Title: Protein content of differentiated human HepaRG cells after 3 h in DMSO vehicle [1-238 of 2389]

Differentiated HepaRG cells are a human hepatocyte-like model widely used in drug and toxicant metabolism studies. These cells received only DMSO solvent for 3 h, as the earliest control in a time-course study of chlordecone and chlordecol exposure.

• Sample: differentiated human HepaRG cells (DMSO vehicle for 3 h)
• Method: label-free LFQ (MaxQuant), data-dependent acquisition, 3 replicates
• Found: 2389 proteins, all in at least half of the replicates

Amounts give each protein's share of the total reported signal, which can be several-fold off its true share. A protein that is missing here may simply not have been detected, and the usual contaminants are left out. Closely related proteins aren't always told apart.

Rank	Gene name	Accession	Protein	Amount (%)
1	GSTA1	P08263	Glutathione S-transferase A1	2.6
2	AKR1C1	Q04828	Aldo-keto reductase family 1 member C1	2.6
3	CES1	P23141	Liver carboxylesterase 1	1.6
4	PPIA	P62937	Peptidyl-prolyl cis-trans isomerase A	1.6
5	AKR1C2	P52895	Aldo-keto reductase family 1 member C2	1.5
6	ENO1	P06733	Alpha-enolase	1.3
7	ATP5F1B	P06576	ATP synthase F(1) complex subunit beta, mitochondrial	1.2
8	EEF1A1/EEF1A1P5	P68104	Elongation factor 1-alpha 1	1.2
9	ACTB	P60709	Actin, cytoplasmic 1	1.1
10	SOD2	P04179	Superoxide dismutase [Mn], mitochondrial	1
11	GAPDH	P04406	Glyceraldehyde-3-phosphate dehydrogenase	1
12	AKR1D1	P51857	Aldo-keto reductase family 1 member D1	1
13	MDH2	P40926	Malate dehydrogenase, mitochondrial	0.72
14	ALDH1A1	P00352	Aldehyde dehydrogenase 1A1	0.69
15	PRDX1	Q06830	Peroxiredoxin-1	0.67
16	ATP5F1A	P25705	ATP synthase F(1) complex subunit alpha, mitochondrial	0.66
17	ADH1B	P00325	All-trans-retinol dehydrogenase [NAD(+)] ADH1B	0.66
18	TUBB4B	P68371	Tubulin beta-4B chain	0.66
19	ANXA2/ANXA2P2	P07355	Annexin A2	0.65
20	GSTA2	P09210	Glutathione S-transferase A2	0.6
21	AKR1C3	P42330	Aldo-keto reductase family 1 member C3	0.59
22	TKT	P29401	Transketolase	0.56
23	HSPD1	P10809	60 kDa heat shock protein, mitochondrial	0.55
24	CYP3A5	P20815	Cytochrome P450 3A5	0.55
25	LDHA	P00338	L-lactate dehydrogenase A chain	0.5
26	PKM	P14618	Pyruvate kinase PKM	0.5
27	TUBA1B	P68363	Tubulin alpha-1B chain	0.48
28	GATM	P50440	Glycine amidinotransferase, mitochondrial	0.46
29	CALM3/CALM2/CALM1	P0DP25	Calmodulin-3	0.44
30	PGK1	P00558	Phosphoglycerate kinase 1	0.43
31	HSPA5	P11021	Endoplasmic reticulum chaperone BiP	0.43
32	TST	Q16762	Thiosulfate sulfurtransferase	0.41
33	AKR1B10	O60218	Aldo-keto reductase family 1 member B10	0.41
34	UGT1A6	P19224	UDP-glucuronosyltransferase 1A6	0.4
35	HSPA8	P11142	Heat shock cognate 71 kDa protein	0.39
36	HSPE1	P61604	10 kDa heat shock protein, mitochondrial	0.39
37	PTGR1	Q14914	Prostaglandin reductase 1	0.39
38	PRDX6	P30041	Peroxiredoxin-6	0.36
39	ALDOB	P05062	Fructose-bisphosphate aldolase B	0.36
40	EPHX1	P07099	Epoxide hydrolase 1	0.35
41	COX5A	P20674	Cytochrome c oxidase subunit 5A, mitochondrial	0.33
42	TMSB4X	P62328	Thymosin beta-4	0.32
43	ALDH2	P05091	Aldehyde dehydrogenase, mitochondrial	0.32
44	PRDX3	P30048	Thioredoxin-dependent peroxide reductase, mitochondrial	0.32
45	TUBB	P07437	Tubulin beta chain	0.32
46	TUBB2A	Q13885	Tubulin beta-2A chain	0.31
47	TXN	P10599	Thioredoxin	0.31
48	ACSL1	P33121	Long-chain-fatty-acid--CoA ligase 1	0.31
49	SELENBP1	Q13228	Methanethiol oxidase	0.3
50	YWHAZ	P63104	14-3-3 protein zeta/delta	0.29
51	ACSM2A	Q08AH3	Acyl-coenzyme A synthetase ACSM2A, mitochondrial	0.29
52	PEBP1	P30086	Phosphatidylethanolamine-binding protein 1	0.29
53	CYB5A	P00167	Cytochrome b5	0.28
54	PFN1	P07737	Profilin-1	0.28
55	VDAC1	P21796	Non-selective voltage-gated ion channel VDAC1	0.27
56	IDH1	O75874	Isocitrate dehydrogenase [NADP] cytoplasmic	0.27
57	CFL1	P23528	Cofilin-1	0.27
58	ACAA2	P42765	3-ketoacyl-CoA thiolase, mitochondrial	0.27
59	ALDH6A1	Q02252	Methylmalonate-semialdehyde/malonate-semialdehyde dehydrogenase [acylating], mitochondrial	0.27
60	ASS1	P00966	Argininosuccinate synthase	0.27
61	FASN	P49327	Fatty acid synthase	0.26
62	SLC25A5	P05141	ADP/ATP translocase 2	0.26
63	ECHS1	P30084	Enoyl-CoA hydratase, mitochondrial	0.26
64	HSP90AB1	P08238	Heat shock protein HSP 90-beta	0.26
65	NAMPT	P43490	Nicotinamide phosphoribosyltransferase	0.25
66	CTSD	P07339	Cathepsin D	0.25
67	DECR1	Q16698	2,4-dienoyl-CoA reductase [(3E)-enoyl-CoA-producing], mitochondrial	0.25
68	DCXR	Q7Z4W1	L-xylulose reductase	0.25
69	RTN4	Q9NQC3	Reticulon-4	0.25
70	PGAM1	P18669	Phosphoglycerate mutase 1	0.24
71	G6PD	P11413	Glucose-6-phosphate 1-dehydrogenase	0.24
72	PCK2	Q16822	Phosphoenolpyruvate carboxykinase [GTP], mitochondrial	0.24
73	PDIA3	P30101	Protein disulfide-isomerase A3	0.24
74	GSTK1	Q9Y2Q3	Glutathione S-transferase kappa 1	0.24
75	HADHB	P55084	Trifunctional enzyme subunit beta, mitochondrial	0.23
76	PRDX5	P30044	Peroxiredoxin-5, mitochondrial	0.23
77	CTSB	P07858	Cathepsin B	0.22
78	SOD1	P00441	Superoxide dismutase [Cu-Zn]	0.22
79	HSPA9	P38646	Stress-70 protein, mitochondrial	0.22
80	KRT18	P05783	Keratin, type I cytoskeletal 18	0.22
81	MAOB	P27338	Amine oxidase [flavin-containing] B	0.21
82	ETFA	P13804	Electron transfer flavoprotein subunit alpha, mitochondrial	0.21
83	UGDH	O60701	UDP-glucose 6-dehydrogenase	0.2
84	AK2	P54819	Adenylate kinase 2, mitochondrial	0.2
85	P4HB	P07237	Protein disulfide-isomerase	0.2
86	S100A10	P60903	Protein S100-A10	0.2
87	GLUD1	P00367	Glutamate dehydrogenase 1, mitochondrial	0.2
88	CALR	P27797	Calreticulin	0.2
89	HADHA	P40939	Trifunctional enzyme subunit alpha, mitochondrial	0.19
90	ALDOA	P04075	Fructose-bisphosphate aldolase A	0.19
91	NME2/NME2P1	P22392	Nucleoside diphosphate kinase B	0.19
92	MAOA	P21397	Amine oxidase [flavin-containing] A	0.19
93	GPI	P06744	Glucose-6-phosphate isomerase	0.19
94	NIPSNAP1	Q9BPW8	Protein NipSnap homolog 1	0.19
95	CYP3A4/CYP3A7	P08684	Cytochrome P450 3A4	0.19
96	ACAT1	P24752	Acetyl-CoA acetyltransferase, mitochondrial	0.19
97	HSP90B1	P14625	Endoplasmin	0.18
98	MT1X	P80297	Metallothionein-1X	0.18
99	VDAC2	P45880	Non-selective voltage-gated ion channel VDAC2	0.18
100	MGST1	P10620	Microsomal glutathione S-transferase 1	0.18
101	RIDA	P52758	2-iminobutanoate/2-iminopropanoate deaminase	0.18
102	ACSM2B	Q68CK6	Acyl-coenzyme A synthetase ACSM2B, mitochondrial	0.17
103	PRKAR2A	P13861	cAMP-dependent protein kinase type II-alpha regulatory subunit	0.17
104	HADH	Q16836	Hydroxyacyl-coenzyme A dehydrogenase, mitochondrial	0.17
105	ATP5F1C	P36542	ATP synthase F(1) complex subunit gamma, mitochondrial	0.17
106	HINT1	P49773	Adenosine 5'-monophosphoramidase HINT1	0.17
107	AKR7A3	O95154	Aldo-keto reductase family 7 member A3	0.17
108	ACAA1	P09110	3-ketoacyl-CoA thiolase, peroxisomal	0.17
109	ALDH4A1	P30038	Delta-1-pyrroline-5-carboxylate dehydrogenase, mitochondrial	0.16
110	SLC25A3	Q00325	Solute carrier family 25 member 3	0.16
111	GOT2	P00505	Aspartate aminotransferase, mitochondrial	0.16
112	ETFB	P38117	Electron transfer flavoprotein subunit beta	0.16
113	EHHADH	Q08426	Peroxisomal bifunctional enzyme	0.15
114	ATP5PO	P48047	ATP synthase peripheral stalk subunit OSCP, mitochondrial	0.15
115	AHNAK	Q09666	Neuroblast differentiation-associated protein AHNAK	0.15
116	COX5B	P10606	Cytochrome c oxidase subunit 5B, mitochondrial	0.15
117	COX6B1	P14854	Cytochrome c oxidase subunit 6B1	0.15
118	TPM3	P06753	Tropomyosin alpha-3 chain	0.15
119	SCP2	P22307	Sterol carrier protein 2	0.15
120	PARK7	Q99497	Parkinson disease protein 7	0.15
121	EEF2	P13639	Elongation factor 2	0.15
122	RPS6	P62753	Small ribosomal subunit protein eS6	0.15
123	MDH1	P40925	Malate dehydrogenase, cytoplasmic	0.15
124	DPYSL2	Q16555	Dihydropyrimidinase-related protein 2	0.15
125	BLVRB	P30043	Flavin reductase (NADPH)	0.15
126	YWHAB	P31946	14-3-3 protein beta/alpha	0.15
127	HSPB1	P04792	Heat shock protein beta-1	0.15
128	ATP5PD	O75947	ATP synthase peripheral stalk subunit d, mitochondrial	0.14
129	GRHPR	Q9UBQ7	Glyoxylate reductase/hydroxypyruvate reductase	0.14
130	ECH1	Q13011	Delta(3,5)-Delta(2,4)-dienoyl-CoA isomerase, mitochondrial	0.14
131	ATP5ME	P56385	ATP synthase F(0) complex subunit e, mitochondrial	0.14
132	TPI1	P60174	Triosephosphate isomerase	0.14
133	DLD	P09622	Dihydrolipoyl dehydrogenase, mitochondrial	0.14
134	ATP5F1D	P30049	ATP synthase F(1) complex subunit delta, mitochondrial	0.14
135	ACY1	Q03154	Aminoacylase-1	0.14
136	TUBB8	Q3ZCM7	Tubulin beta-8 chain	0.14
137	ALDH7A1	P49419	Alpha-aminoadipic semialdehyde dehydrogenase	0.14
138	EEF1B2	P24534	Elongation factor 1-beta	0.14
139	MIF	P14174	Macrophage migration inhibitory factor	0.14
140	FH	P07954	Fumarate hydratase, mitochondrial	0.14
141	ALDH1L1	O75891	Cytosolic 10-formyltetrahydrofolate dehydrogenase	0.14
142	AKR1A1	P14550	Aldo-keto reductase family 1 member A1	0.13
143	ACO2	Q99798	Aconitate hydratase, mitochondrial	0.13
144	FDPS	P14324	Farnesyl pyrophosphate synthase	0.13
145	CAT	P04040	Catalase	0.13
146	PEX11B	O96011	Peroxisomal membrane protein 11B	0.13
147	MYL6	P60660	Myosin light polypeptide 6	0.13
148	RPLP1	P05386	Large ribosomal subunit protein P1	0.13
149	IDH2	P48735	Isocitrate dehydrogenase [NADP], mitochondrial	0.13
150	YWHAE	P62258	14-3-3 protein epsilon	0.12
151	ESD	P10768	S-formylglutathione hydrolase	0.12
152	TUFM	P49411	Elongation factor Tu, mitochondrial	0.12
153	ANXA5	P08758	Annexin A5	0.12
154	HSP90AA1	P07900	Heat shock protein HSP 90-alpha	0.12
155	MT-CO2	P00403	Cytochrome c oxidase subunit 2	0.12
156	PRDX2	P32119	Peroxiredoxin-2	0.12
157	GBE1	Q04446	1,4-alpha-glucan-branching enzyme	0.12
158	ALDH3A2	P51648	Aldehyde dehydrogenase family 3 member A2	0.12
159	RAN	P62826	GTP-binding nuclear protein Ran	0.12
160	SH3BGRL3	Q9H299	SH3 domain-binding glutamic acid-rich-like protein 3	0.12
161	TPP1	O14773	Tripeptidyl-peptidase 1	0.11
162	ACADVL	P49748	Very long-chain specific acyl-CoA dehydrogenase, mitochondrial	0.11
163	CANX	P27824	Calnexin	0.11
164	ACADM	P11310	Medium-chain specific acyl-CoA dehydrogenase, mitochondrial	0.11
165	HMGCS2	P54868	Hydroxymethylglutaryl-CoA synthase, mitochondrial	0.11
166	PHB1	P35232	Prohibitin 1	0.11
167	HNRNPK	P61978	Heterogeneous nuclear ribonucleoprotein K	0.11
168	MSN	P26038	Moesin	0.11
169	COX6A1	P12074	Cytochrome c oxidase subunit 6A1, mitochondrial	0.11
170	HSD17B4	P51659	Peroxisomal multifunctional enzyme type 2	0.11
171	PTPN22	Q9Y2R2	Tyrosine-protein phosphatase non-receptor type 22	0.11
172	GATD3	P0DPI2	Glutamine amidotransferase-like class 1 domain-containing protein 3, mitochondrial	0.11
173	RPL21	P46778	Large ribosomal subunit protein eL21	0.11
174	EIF5A/EIF5AL1	P63241	Eukaryotic translation initiation factor 5A-1	0.11
175	MAT1A	Q00266	S-adenosylmethionine synthase isoform type-1	0.1
176	PPIB	P23284	Peptidyl-prolyl cis-trans isomerase B	0.1
177	RPSA	P08865	Small ribosomal subunit protein uS2	0.1
178	SDHA	P31040	Succinate dehydrogenase [ubiquinone] flavoprotein subunit, mitochondrial	0.1
179	GSTO1	P78417	Glutathione S-transferase omega-1	0.1
180	ATP5MG	O75964	ATP synthase F(0) complex subunit g, mitochondrial	0.1
181	HIBADH	P31937	3-hydroxyisobutyrate dehydrogenase, mitochondrial	0.1
182	APMAP	Q9HDC9	Adipocyte plasma membrane-associated protein	0.1
183	COX4I1	P13073	Cytochrome c oxidase subunit 4 isoform 1, mitochondrial	0.1
184	RPL7	P18124	Large ribosomal subunit protein uL30	0.1
185	TMT1B	Q6UX53	Thiol S-methyltransferase TMT1B	0.1
186	RPL12	P30050	Large ribosomal subunit protein uL11	0.1
187	ATP5PF	P18859	ATP synthase peripheral stalk subunit F6, mitochondrial	0.1
188	CYB5R3	P00387	NADH-cytochrome b5 reductase 3	0.099
189	MT1E	P04732	Metallothionein-1E	0.099
190	SUCLG2	Q96I99	Succinate--CoA ligase [GDP-forming] subunit beta, mitochondrial	0.099
191	NPM1	P06748	Nucleophosmin	0.098
192	ANXA6	P08133	Annexin A6	0.096
193	CES2	O00748	Cocaine esterase	0.096
194	ALDH9A1	P49189	4-trimethylaminobutyraldehyde dehydrogenase	0.096
195	ECHDC3	Q96DC8	Enoyl-CoA hydratase domain-containing protein 3, mitochondrial	0.095
196	NNMT	P40261	Nicotinamide N-methyltransferase	0.094
197	VCP	P55072	Transitional endoplasmic reticulum ATPase	0.094
198	UQCRB	P14927	Cytochrome b-c1 complex subunit 7	0.094
199	EBP	Q15125	3-beta-hydroxysteroid-Delta(8),Delta(7)-isomerase	0.094
200	TALDO1	P37837	Transaldolase	0.093
201	HPD	P32754	4-hydroxyphenylpyruvate dioxygenase	0.093
202	CBR1	P16152	Carbonyl reductase [NADPH] 1	0.092
203	MYH9	P35579	Myosin-9	0.092
204	HAO1	Q9UJM8	2-Hydroxyacid oxidase 1	0.092
205	GANAB	Q14697	Neutral alpha-glucosidase AB	0.092
206	ERP29	P30040	Endoplasmic reticulum resident protein 29	0.091
207	EEF1G	P26641	Elongation factor 1-gamma	0.091
208	EIF4A1	P60842	Eukaryotic initiation factor 4A-I	0.091
209	GOT1	P17174	Aspartate aminotransferase, cytoplasmic	0.091
210	CAVIN1	Q6NZI2	Caveolae-associated protein 1	0.089
211	PRKCSH	P14314	Glucosidase 2 subunit beta	0.089
212	SLC25A4	P12235	ADP/ATP translocase 1	0.089
213	HSPA1B/HSPA1A	P0DMV9	Heat shock 70 kDa protein 1B	0.088
214	ACSL5	Q9ULC5	Long-chain-fatty-acid--CoA ligase 5	0.088
215	FKBP5	Q13451	Peptidyl-prolyl cis-trans isomerase FKBP5	0.088
216	CS	O75390	Citrate synthase, mitochondrial	0.087
217	NCL	P19338	Nucleolin	0.087
218	SULT2A1	Q06520	Sulfotransferase 2A1	0.087
219	COX6C	P09669	Cytochrome c oxidase subunit 6C	0.087
220	RPLP2	P05387	Large ribosomal subunit protein P2	0.086
221	DLST	P36957	Dihydrolipoyllysine-residue succinyltransferase component of 2-oxoglutarate dehydrogenase complex, mitochondrial	0.086
222	RPL28	P46779	Large ribosomal subunit protein eL28	0.085
223	SHMT2	P34897	Serine hydroxymethyltransferase, mitochondrial	0.085
224	RPL27A	P46776	Large ribosomal subunit protein uL15	0.085
225	AIFM1	O95831	Apoptosis-inducing factor 1, mitochondrial	0.085
226	RPS7	P62081	Small ribosomal subunit protein eS7	0.085
227	RPL6	Q02878	Large ribosomal subunit protein eL6	0.085
228	RPS20	P60866	Small ribosomal subunit protein uS10	0.085
229	ATP5MF	P56134	ATP synthase F(0) complex subunit f, mitochondrial	0.084
230	AOX1	Q06278	Aldehyde oxidase	0.084
231	RPS19	P39019	Small ribosomal subunit protein eS19	0.083
232	ABAT	P80404	4-aminobutyrate aminotransferase, mitochondrial	0.083
233	TUBA4A	P68366	Tubulin alpha-4A chain	0.083
234	RPL24	P83731	Large ribosomal subunit protein eL24	0.083
235	KHK	P50053	Ketohexokinase	0.083
236	GLO1	Q04760	Lactoylglutathione lyase	0.082
237	PPA2	Q9H2U2	Inorganic pyrophosphatase 2, mitochondrial	0.082
238	HSD17B10	Q99714	3-hydroxyacyl-CoA dehydrogenase type-2	0.082

Glutathione S-transferase GSTA1 leads the list, together with aldo-keto reductases and CES1. ADH1B, GSTA2 and cytochrome P450 3A5 are also present at moderate levels, consistent with the drug-metabolizing phenotype of differentiated HepaRG cells.